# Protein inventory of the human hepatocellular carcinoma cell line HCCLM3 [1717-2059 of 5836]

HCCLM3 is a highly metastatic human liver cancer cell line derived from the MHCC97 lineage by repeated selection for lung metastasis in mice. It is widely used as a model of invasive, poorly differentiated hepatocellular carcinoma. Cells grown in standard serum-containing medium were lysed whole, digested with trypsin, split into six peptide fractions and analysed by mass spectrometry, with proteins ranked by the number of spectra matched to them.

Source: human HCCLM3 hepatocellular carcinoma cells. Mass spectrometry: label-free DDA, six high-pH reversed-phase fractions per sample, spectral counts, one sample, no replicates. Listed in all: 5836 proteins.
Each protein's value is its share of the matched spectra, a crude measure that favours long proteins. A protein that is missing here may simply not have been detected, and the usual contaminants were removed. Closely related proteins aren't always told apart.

| Gene | Protein | Share (%) |
| --- | --- | --- |
| SP100 | Nuclear autoantigen Sp-100 | 0.015 |
| RPS23 | Small ribosomal subunit protein uS12 | 0.015 |
| QPRT | Nicotinate-nucleotide pyrophosphorylase [carboxylating] | 0.015 |
| RETSAT | All-trans-retinol 13,14-reductase | 0.015 |
| COPS5 | COP9 signalosome complex subunit 5 | 0.015 |
| CRAT | Carnitine O-acetyltransferase | 0.015 |
| DENND4C | DENN domain-containing protein 4C | 0.015 |
| CUX1 | Homeobox protein cut-like 1 | 0.015 |
| SUN1 | SUN domain-containing protein 1 | 0.015 |
| LACTB | Serine beta-lactamase-like protein LACTB, mitochondrial | 0.015 |
| MCTS1 | Malignant T-cell-amplified sequence 1 | 0.015 |
| CTPS2 | CTP synthase 2 | 0.015 |
| OSBPL11 | Oxysterol-binding protein-related protein 11 | 0.015 |
| ATM | Serine-protein kinase ATM | 0.015 |
| LIMS1 | LIM and senescent cell antigen-like-containing domain protein 1 | 0.015 |
| IGF2BP2 | Insulin-like growth factor 2 mRNA-binding protein 2 | 0.015 |
| HSPA14 | Heat shock 70 kDa protein 14 | 0.015 |
| TRMT1L | tRNA (guanine(27)-N(2))-dimethyltransferase | 0.014 |
| STOM | Stomatin | 0.014 |
| PRP4K | Serine/threonine-protein kinase PRP4 homolog | 0.014 |
| NBN | Nibrin | 0.014 |
| NOC2L | Nucleolar complex protein 2 homolog | 0.014 |
| PYCR3 | Pyrroline-5-carboxylate reductase 3 | 0.014 |
| NUP50 | Nuclear pore complex protein Nup50 | 0.014 |
| GRSF1 | G-rich sequence factor 1 | 0.014 |
| MYO5A | Unconventional myosin-Va | 0.014 |
| MBOAT7 | Membrane-bound acylglycerophosphatidylinositol O-acyltransferase MBOAT7 | 0.014 |
| MIF | Macrophage migration inhibitory factor | 0.014 |
| CPSF2 | Cleavage and polyadenylation specificity factor subunit 2 | 0.014 |
| SPECC1 | Cytospin-B | 0.014 |
| SLMAP | Sarcolemmal membrane-associated protein | 0.014 |
| STK24 | Serine/threonine-protein kinase 24 | 0.014 |
| FASTKD2 | FAST kinase domain-containing protein 2, mitochondrial | 0.014 |
| RRP1B | Ribosomal RNA processing protein 1 homolog B | 0.014 |
| CCDC22 | Coiled-coil domain-containing protein 22 | 0.014 |
| PDS5B | Sister chromatid cohesion protein PDS5 homolog B | 0.014 |
| BCCIP | BRCA2 and CDKN1A-interacting protein | 0.014 |
| CHCHD3 | MICOS complex subunit MIC19 | 0.014 |
| TEX264 | Testis-expressed protein 264 | 0.014 |
| AP3M1 | AP-3 complex subunit mu-1 | 0.014 |
| IDH3G | Isocitrate dehydrogenase [NAD] subunit gamma, mitochondrial | 0.014 |
| PPM1B | Protein phosphatase 1B | 0.014 |
| CNOT10 | CCR4-NOT transcription complex subunit 10 | 0.014 |
| NXF1 | Nuclear RNA export factor 1 | 0.014 |
| DNAJB11 | DnaJ homolog subfamily B member 11 | 0.014 |
| NAA10 | N-alpha-acetyltransferase 10 | 0.014 |
| PRPF40A | Pre-mRNA-processing factor 40 homolog A | 0.014 |
| MAP2K3 | Dual specificity mitogen-activated protein kinase kinase 3 | 0.014 |
| MIA2 | Melanoma inhibitory activity protein 2 | 0.014 |
| ARHGEF12 | Rho guanine nucleotide exchange factor 12 | 0.014 |
| RPAP1 | RNA polymerase II-associated protein 1 | 0.014 |
| USP19 | Ubiquitin carboxyl-terminal hydrolase 19 | 0.014 |
| STRBP | Spermatid perinuclear RNA-binding protein | 0.014 |
| TELO2 | Telomere length regulation protein TEL2 homolog | 0.014 |
| MED23 | Mediator of RNA polymerase II transcription subunit 23 | 0.014 |
| NHLRC2 | NHL repeat-containing protein 2 | 0.014 |
| RELA | Transcription factor p65 | 0.014 |
| LAD1 | Ladinin-1 | 0.014 |
| DFFA | DNA fragmentation factor subunit alpha | 0.014 |
| AKR1A1 | Aldo-keto reductase family 1 member A1 | 0.014 |
| ESF1 | ESF1 homolog | 0.014 |
| LUZP1 | Leucine zipper protein 1 | 0.014 |
| PNPLA6 | Patatin-like phospholipase domain-containing protein 6 | 0.014 |
| AGO2 | Protein argonaute-2 | 0.014 |
| SEC22B | Vesicle-trafficking protein SEC22b | 0.014 |
| ATE1 | Arginyl-tRNA--protein transferase 1 | 0.014 |
| MED12 | Mediator of RNA polymerase II transcription subunit 12 | 0.014 |
| CPSF6 | Cleavage and polyadenylation specificity factor subunit 6 | 0.014 |
| CELF1 | CUGBP Elav-like family member 1 | 0.014 |
| FAF2 | FAS-associated factor 2 | 0.014 |
| PTGES2 | Prostaglandin E synthase 2 | 0.014 |
| HACD3 | Very-long-chain (3R)-3-hydroxyacyl-CoA dehydratase 3 | 0.014 |
| SLC25A1 | Tricarboxylate transport protein, mitochondrial | 0.014 |
| GLG1 | Golgi apparatus protein 1 | 0.014 |
| TMEM33 | Transmembrane protein 33 | 0.014 |
| NANS | N-acetylneuraminate-9-phosphate synthase | 0.014 |
| NCK1 | SH2/SH3 adapter protein NCK1 | 0.014 |
| NOL6 | Nucleolar protein 6 | 0.014 |
| PI4KB | Phosphatidylinositol 4-kinase beta | 0.014 |
| TSG101 | Tumor susceptibility gene 101 protein | 0.014 |
| SCFD1 | Sec1 family domain-containing protein 1 | 0.014 |
| SRSF3 | Serine/arginine-rich splicing factor 3 | 0.014 |
| UPP1 | Uridine phosphorylase 1 | 0.014 |
| RANBP3 | Ran-binding protein 3 | 0.014 |
| DCTN4 | Dynactin subunit 4 | 0.014 |
| HERC4 | Probable E3 ubiquitin-protein ligase HERC4 | 0.014 |
| GNL1 | Guanine nucleotide-binding protein-like 1 | 0.014 |
| WDFY1 | WD repeat and FYVE domain-containing protein 1 | 0.014 |
| THOC5 | THO complex subunit 5 | 0.014 |
| UBE4A | Ubiquitin conjugation factor E4 A | 0.014 |
| SLC4A2 | Anion exchange protein 2 | 0.014 |
| ACAP2 | Arf-GAP with coiled-coil, ANK repeat and PH domain-containing protein 2 | 0.014 |
| SETD3 | Actin-histidine N-methyltransferase | 0.014 |
| FAM50A | Protein FAM50A | 0.014 |
| MED1 | Mediator of RNA polymerase II transcription subunit 1 | 0.014 |
| RAB11FIP5 | Rab11 family-interacting protein 5 | 0.014 |
| VPS33A | Vacuolar protein sorting-associated protein 33A | 0.014 |
| STRN4 | Striatin-4 | 0.014 |
| TEX10 | Testis-expressed protein 10 | 0.014 |
| UCHL5 | Ubiquitin carboxyl-terminal hydrolase isozyme L5 | 0.014 |
| SRPRB | Signal recognition particle receptor subunit beta | 0.014 |
| PSMD10 | 26S proteasome non-ATPase regulatory subunit 10 | 0.014 |
| VPS45 | Vacuolar protein sorting-associated protein 45 | 0.014 |
| ALG1 | Chitobiosyldiphosphodolichol beta-mannosyltransferase | 0.014 |
| LRWD1 | Leucine-rich repeat and WD repeat-containing protein 1 | 0.014 |
| DBNL | Drebrin-like protein | 0.014 |
| POLD2 | DNA polymerase delta subunit 2 | 0.014 |
| PTGIS | Prostacyclin synthase | 0.014 |
| THUMPD3 | tRNA (guanine(6)-N(2))-methyltransferase THUMP3 | 0.014 |
| ASPSCR1 | Tether containing UBX domain for GLUT4 | 0.014 |
| MRPS22 | Small ribosomal subunit protein mS22 | 0.014 |
| CDV3 | Protein CDV3 homolog | 0.014 |
| MAVS | Mitochondrial antiviral-signaling protein | 0.014 |
| UTP18 | U3 small nucleolar RNA-associated protein 18 homolog | 0.014 |
| UBXN4 | UBX domain-containing protein 4 | 0.014 |
| ARHGEF5 | Rho guanine nucleotide exchange factor 5 | 0.014 |
| CHM | Rab proteins geranylgeranyltransferase component A 1 | 0.014 |
| STK10 | Serine/threonine-protein kinase 10 | 0.014 |
| PKN2 | Serine/threonine-protein kinase N2 | 0.014 |
| CYC1 | Cytochrome c1, heme protein, mitochondrial | 0.014 |
| SEC24A | Protein transport protein Sec24A | 0.014 |
| WDR77 | Methylosome protein WDR77 | 0.014 |
| METTL1 | tRNA (guanine-N(7)-)-methyltransferase | 0.014 |
| EIF3J | Eukaryotic translation initiation factor 3 subunit J | 0.014 |
| AUP1 | Lipid droplet-regulating VLDL assembly factor AUP1 | 0.014 |
| PPP4C | Serine/threonine-protein phosphatase 4 catalytic subunit | 0.014 |
| PMPCB | Mitochondrial-processing peptidase subunit beta | 0.014 |
| MAGOH | Protein mago nashi homolog | 0.014 |
| TUBG1 | Tubulin gamma-1 chain | 0.014 |
| RRS1 | Ribosome biogenesis regulatory protein homolog | 0.014 |
| SF3A2 | Splicing factor 3A subunit 2 | 0.014 |
| NIPSNAP3A | Protein NipSnap homolog 3A | 0.014 |
| ST3GAL1 | CMP-N-acetylneuraminate-beta-galactosamide-alpha-2,3-sialyltransferase 1 | 0.014 |
| ABCB1 | ATP-dependent translocase ABCB1 | 0.014 |
| SRGAP2 | SLIT-ROBO Rho GTPase-activating protein 2 | 0.014 |
| RPL14 | Large ribosomal subunit protein eL14 | 0.014 |
| MRTO4 | mRNA turnover protein 4 homolog | 0.014 |
| ABCD1 | ATP-binding cassette sub-family D member 1 | 0.014 |
| HGH1 | Protein HGH1 homolog | 0.014 |
| CAVIN2 | Caveolae-associated protein 2 | 0.014 |
| ATR | Serine/threonine-protein kinase ATR | 0.014 |
| PRPS1 | Ribose-phosphate pyrophosphokinase 1 | 0.014 |
| CNOT9 | CCR4-NOT transcription complex subunit 9 | 0.014 |
| WASL | Actin nucleation-promoting factor WASL | 0.014 |
| GNAS | Guanine nucleotide-binding protein G(s) subunit alpha isoforms short | 0.014 |
| MMTAG2 | Multiple myeloma tumor-associated protein 2 | 0.014 |
| ARID1A | AT-rich interactive domain-containing protein 1A | 0.014 |
| PRKAG1 | 5'-AMP-activated protein kinase subunit gamma-1 | 0.014 |
| TCIRG1 | V-type proton ATPase 116 kDa subunit a 3 | 0.014 |
| STK39 | STE20/SPS1-related proline-alanine-rich protein kinase | 0.014 |
| PUS1 | Pseudouridylate synthase 1 homolog | 0.014 |
| CPSF7 | Cleavage and polyadenylation specificity factor subunit 7 | 0.014 |
| SULT1A3 | Sulfotransferase 1A3 | 0.014 |
| MAPK14 | Mitogen-activated protein kinase 14 | 0.014 |
| CXorf38 | Uncharacterized protein CXorf38 | 0.014 |
| ZMPSTE24 | CAAX prenyl protease 1 homolog | 0.014 |
| ATP6V1E1 | V-type proton ATPase subunit E 1 | 0.014 |
| PSMB3 | Proteasome subunit beta type-3 | 0.014 |
| GLO1 | Lactoylglutathione lyase | 0.014 |
| WDR82 | WD repeat-containing protein 82 | 0.014 |
| ADPGK | ADP-dependent glucokinase | 0.014 |
| SNX12 | Sorting nexin-12 | 0.014 |
| SMAD3 | Mothers against decapentaplegic homolog 3 | 0.014 |
| WDR43 | WD repeat-containing protein 43 | 0.014 |
| RABL6 | Rab-like protein 6 | 0.014 |
| FKBP3 | Peptidyl-prolyl cis-trans isomerase FKBP3 | 0.014 |
| DNAJA3 | DnaJ homolog subfamily A member 3, mitochondrial | 0.014 |
| PAWR | PRKC apoptosis WT1 regulator protein | 0.014 |
| GRB10 | Growth factor receptor-bound protein 10 | 0.014 |
| NFKB1 | Nuclear factor NF-kappa-B p105 subunit | 0.014 |
| SKIC2 | Superkiller complex protein 2 | 0.014 |
| TRMT6 | tRNA (adenine(58)-N(1))-methyltransferase non-catalytic subunit TRM6 | 0.014 |
| KCNAB2 | Voltage-gated potassium channel subunit beta-2 | 0.014 |
| GOLM1 | Golgi membrane protein 1 | 0.014 |
| CTDP1 | RNA polymerase II subunit A C-terminal domain phosphatase | 0.014 |
| ATP11C | Phospholipid-transporting ATPase IG | 0.014 |
| ILK | Scaffold protein ILK | 0.014 |
| CDK5 | Cyclin-dependent kinase 5 | 0.014 |
| PLOD2 | Procollagen-lysine,2-oxoglutarate 5-dioxygenase 2 | 0.014 |
| ODR4 | Protein odr-4 homolog | 0.014 |
| HRAS | GTPase HRas | 0.014 |
| GPATCH4 | G patch domain-containing protein 4 | 0.014 |
| ADGRE5 | Adhesion G protein-coupled receptor E5 | 0.014 |
| CTSC | Dipeptidyl peptidase 1 | 0.014 |
| NRBP1 | Nuclear receptor-binding protein | 0.014 |
| BRIX1 | Ribosome biogenesis protein BRX1 homolog | 0.014 |
| SELENBP1 | Methanethiol oxidase | 0.014 |
| CHERP | Calcium homeostasis endoplasmic reticulum protein | 0.014 |
| RBM12B | RNA-binding protein 12B | 0.014 |
| CDK11B | Cyclin-dependent kinase 11B | 0.014 |
| INPPL1 | Phosphatidylinositol 3,4,5-trisphosphate 5-phosphatase 2 | 0.014 |
| ALDH6A1 | Methylmalonate-semialdehyde/malonate-semialdehyde dehydrogenase [acylating], mitochondrial | 0.014 |
| AIFM2 | Ferroptosis suppressor protein 1 | 0.014 |
| IRS1 | Insulin receptor substrate 1 | 0.014 |
| NPTN | Neuroplastin | 0.014 |
| MISP | Mitotic interactor and substrate of PLK1 | 0.014 |
| VPS35L | VPS35 endosomal protein-sorting factor-like | 0.014 |
| RAE1 | mRNA export factor RAE1 | 0.014 |
| ANKRD17 | Ankyrin repeat domain-containing protein 17 | 0.014 |
| PRPSAP1 | Phosphoribosyl pyrophosphate synthase-associated protein 1 | 0.014 |
| USP39 | Ubiquitin carboxyl-terminal hydrolase 39 | 0.014 |
| COMT | Catechol O-methyltransferase | 0.014 |
| ARRB1 | Beta-arrestin-1 | 0.014 |
| APOOL | MICOS complex subunit MIC27 | 0.014 |
| EFHD2 | EF-hand domain-containing protein D2 | 0.014 |
| EGLN1 | Egl nine homolog 1 | 0.014 |
| PIP4K2A | Phosphatidylinositol 5-phosphate 4-kinase type-2 alpha | 0.014 |
| DCPS | m7GpppX diphosphatase | 0.014 |
| TTC27 | Tetratricopeptide repeat protein 27 | 0.014 |
| FXR2 | RNA-binding protein FXR2 | 0.014 |
| DCTPP1 | dCTP pyrophosphatase 1 | 0.014 |
| SUN2 | SUN domain-containing protein 2 | 0.014 |
| SLC4A7 | Sodium bicarbonate cotransporter 3 | 0.014 |
| ANP32B | Acidic leucine-rich nuclear phosphoprotein 32 family member B | 0.014 |
| TGFBR2 | TGF-beta receptor type-2 | 0.014 |
| NDUFAB1 | Acyl carrier protein, mitochondrial | 0.014 |
| XAB2 | Pre-mRNA-splicing factor SYF1 | 0.014 |
| AQR | RNA helicase aquarius | 0.013 |
| ABHD10 | Palmitoyl-protein thioesterase ABHD10, mitochondrial | 0.013 |
| SLC2A1 | Solute carrier family 2, facilitated glucose transporter member 1 | 0.013 |
| EIF2B2 | Translation initiation factor eIF2B subunit beta | 0.013 |
| SAR1A | Small COPII coat GTPase SAR1A | 0.013 |
| PIK3C3 | Phosphatidylinositol 3-kinase catalytic subunit type 3 | 0.013 |
| PTPN2 | Tyrosine-protein phosphatase non-receptor type 2 | 0.013 |
| RFC2 | Replication factor C subunit 2 | 0.013 |
| TARDBP | TAR DNA-binding protein 43 | 0.013 |
| ZNF787 | Zinc finger protein 787 | 0.013 |
| SLIRP | SRA stem-loop-interacting RNA-binding protein, mitochondrial | 0.013 |
| FMNL2 | Formin-like protein 2 | 0.013 |
| CARM1 | Histone-arginine methyltransferase CARM1 | 0.013 |
| GYG1 | Glycogenin-1 | 0.013 |
| CHMP2A | Charged multivesicular body protein 2a | 0.013 |
| URB2 | Unhealthy ribosome biogenesis protein 2 homolog | 0.013 |
| SRPRA | Signal recognition particle receptor subunit alpha | 0.013 |
| RAB27B | Ras-related protein Rab-27B | 0.013 |
| RFC5 | Replication factor C subunit 5 | 0.013 |
| SPTLC1 | Serine palmitoyltransferase 1 | 0.013 |
| ACTL6A | Actin-like protein 6A | 0.013 |
| PIP4K2C | Phosphatidylinositol 5-phosphate 4-kinase type-2 gamma | 0.013 |
| AFDN | Afadin | 0.013 |
| PSMD8 | 26S proteasome non-ATPase regulatory subunit 8 | 0.013 |
| ARHGAP12 | Rho GTPase-activating protein 12 | 0.013 |
| CBX5 | Chromobox protein homolog 5 | 0.013 |
| CIAO1 | Probable cytosolic iron-sulfur protein assembly protein CIAO1 | 0.013 |
| PGP | Glycerol-3-phosphate phosphatase | 0.013 |
| SMARCC1 | SWI/SNF complex subunit SMARCC1 | 0.013 |
| PTCD1 | Pentatricopeptide repeat-containing protein 1, mitochondrial | 0.013 |
| ATG7 | Ubiquitin-like modifier-activating enzyme ATG7 | 0.013 |
| DUS3L | tRNA-dihydrouridine(47) synthase [NAD(P)(+)]-like | 0.013 |
| QNG1 | Queuosine 5'-phosphate N-glycosylase/hydrolase | 0.013 |
| MFN1 | Mitofusin-1 | 0.013 |
| NDUFS3 | NADH dehydrogenase [ubiquinone] iron-sulfur protein 3, mitochondrial | 0.013 |
| TYMS | Thymidylate synthase | 0.013 |
| RRAS | Ras-related protein R-Ras | 0.013 |
| DAB2 | Disabled homolog 2 | 0.013 |
| CARD11 | Caspase recruitment domain-containing protein 11 | 0.013 |
| KIF15 | Kinesin-like protein KIF15 | 0.013 |
| USP28 | Ubiquitin carboxyl-terminal hydrolase 28 | 0.013 |
| TBC1D5 | TBC1 domain family member 5 | 0.013 |
| NF1 | Neurofibromin | 0.013 |
| SIPA1L3 | Signal-induced proliferation-associated 1-like protein 3 | 0.013 |
| RER1 | Protein RER1 | 0.013 |
| ARIH2 | E3 ubiquitin-protein ligase ARIH2 | 0.013 |
| PARD3 | Partitioning defective 3 homolog | 0.013 |
| PRDX5 | Peroxiredoxin-5, mitochondrial | 0.013 |
| IFRD1 | Interferon-related developmental regulator 1 | 0.013 |
| ATP6V0D1 | V-type proton ATPase subunit d 1 | 0.013 |
| GOLM2 | Protein GOLM2 | 0.013 |
| ABHD11 | sn-1-specific diacylglycerol lipase ABHD11 | 0.013 |
| UBA5 | Ubiquitin-like modifier-activating enzyme 5 | 0.013 |
| CC2D1B | Coiled-coil and C2 domain-containing protein 1B | 0.013 |
| SCARB1 | Scavenger receptor class B member 1 | 0.013 |
| PRDX3 | Thioredoxin-dependent peroxide reductase, mitochondrial | 0.013 |
| NIT1 | Deaminated glutathione amidase | 0.013 |
| RAB11FIP1 | Rab11 family-interacting protein 1 | 0.013 |
| RRP1 | Ribosomal RNA processing protein 1 homolog A | 0.013 |
| PPME1 | Protein phosphatase methylesterase 1 | 0.013 |
| DNPEP | Aspartyl aminopeptidase | 0.013 |
| TOMM34 | Mitochondrial import receptor subunit TOM34 | 0.013 |
| GALE | UDP-glucose 4-epimerase | 0.013 |
| TOR1AIP1 | Torsin-1A-interacting protein 1 | 0.013 |
| SEPTIN10 | Septin-10 | 0.013 |
| PPP1R37 | Protein phosphatase 1 regulatory subunit 37 | 0.013 |
| EIF2AK2 | Interferon-induced, double-stranded RNA-activated protein kinase | 0.013 |
| ZNF598 | E3 ubiquitin-protein ligase ZNF598 | 0.013 |
| SMARCB1 | SWI/SNF-related matrix-associated actin-dependent regulator of chromatin subfamily B member 1 | 0.013 |
| CSTF2 | Cleavage stimulation factor subunit 2 | 0.013 |
| CWC22 | Pre-mRNA-splicing factor CWC22 homolog | 0.013 |
| TBL1XR1 | F-box-like/WD repeat-containing protein TBL1XR1 | 0.013 |
| SNX4 | Sorting nexin-4 | 0.013 |
| H2BC5 | Histone H2B type 1-D | 0.013 |
| EIF3G | Eukaryotic translation initiation factor 3 subunit G | 0.013 |
| ZC3H15 | Zinc finger CCCH domain-containing protein 15 | 0.013 |
| CSK | Tyrosine-protein kinase CSK | 0.013 |
| MELTF | Melanotransferrin | 0.013 |
| S100A3 | Protein S100-A3 | 0.013 |
| SKIC8 | Superkiller complex protein 8 | 0.013 |
| PREPL | Prolyl endopeptidase-like | 0.013 |
| SNX1 | Sorting nexin-1 | 0.013 |
| DCAF13 | DDB1- and CUL4-associated factor 13 | 0.013 |
| CPSF3 | Cleavage and polyadenylation specificity factor subunit 3 | 0.013 |
| PPP3CA | Protein phosphatase 3 catalytic subunit alpha | 0.013 |
| DRG2 | Developmentally-regulated GTP-binding protein 2 | 0.013 |
| PAK1IP1 | p21-activated protein kinase-interacting protein 1 | 0.013 |
| PBRM1 | Protein polybromo-1 | 0.013 |
| TTC1 | Tetratricopeptide repeat protein 1 | 0.013 |
| KIF13B | Kinesin-like protein KIF13B | 0.013 |
| MRPS9 | Small ribosomal subunit protein uS9m | 0.013 |
| ESD | S-formylglutathione hydrolase | 0.013 |
| VAPB | Vesicle-associated membrane protein-associated protein B/C | 0.013 |
| RPL35 | Large ribosomal subunit protein uL29 | 0.013 |
| WDR81 | WD repeat-containing protein 81 | 0.013 |
| TSNAX | Translin-associated protein X | 0.013 |
| NT5C2 | Cytosolic purine 5'-nucleotidase | 0.013 |
| PPP1R18 | Phostensin | 0.013 |
| LAMC1 | Laminin subunit gamma-1 | 0.013 |
| NELFA | Negative elongation factor A | 0.012 |
| H1-5 | Histone H1.5 | 0.012 |
| OTUD4 | OTU domain-containing protein 4 | 0.012 |
| SOS1 | Son of sevenless homolog 1 | 0.012 |
| SYTL4 | Synaptotagmin-like protein 4 | 0.012 |
| CDC42BPA | Serine/threonine-protein kinase MRCK alpha | 0.012 |
| HDDC2 | 5'-deoxynucleotidase HDDC2 | 0.012 |
| HIBCH | 3-hydroxyisobutyryl-CoA hydrolase, mitochondrial | 0.012 |
| EP300 | Histone acetyltransferase p300 | 0.012 |
| DTX3L | E3 ubiquitin-protein ligase DTX3L | 0.012 |
| GIT1 | ARF GTPase-activating protein GIT1 | 0.012 |
| PKP3 | Plakophilin-3 | 0.012 |
| ARMC8 | Armadillo repeat-containing protein 8 | 0.012 |
| PCMT1 | Protein-L-isoaspartate(D-aspartate) O-methyltransferase | 0.012 |
| SSBP1 | Single-stranded DNA-binding protein, mitochondrial | 0.012 |
| CTCF | Transcriptional repressor CTCF | 0.012 |
| ERBIN | Erbin | 0.012 |
| DPY19L1 | Protein C-mannosyl-transferase DPY19L1 | 0.012 |
| ATL2 | Atlastin-2 | 0.012 |
| WDR46 | WD repeat-containing protein 46 | 0.012 |
| IK | Protein Red | 0.012 |
| AKAP8 | A-kinase anchor protein 8 | 0.012 |
| IRGQ | Immunity-related GTPase family Q protein | 0.012 |
| DDX47 | Probable ATP-dependent RNA helicase DDX47 | 0.012 |
| NUDT19 | Acyl-coenzyme A diphosphatase NUDT19 | 0.012 |
| IDH3A | Isocitrate dehydrogenase [NAD] subunit alpha, mitochondrial | 0.012 |
| ORC3 | Origin recognition complex subunit 3 | 0.012 |